Toxoplasma gondii TGGT1_226590 (putative cytochrome C oxidase subunit IIa)

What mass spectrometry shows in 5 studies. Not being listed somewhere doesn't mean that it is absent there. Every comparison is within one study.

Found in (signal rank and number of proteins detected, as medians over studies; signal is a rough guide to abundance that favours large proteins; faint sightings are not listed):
* tachyzoites; no. 1400 of 4400 (3 studies, 1000 to 1900)
* cultured cells; no. 1300 of 2600 (1 study)

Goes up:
* 1% oxygen vs 21% oxygen, in parasites with wild-type TgPRO [Toxoplasma gondii tachyzoites (RH dKU80 background) complemented with TgPRO, grown in human fibroblasts and isolated]: 1.5x (n=3)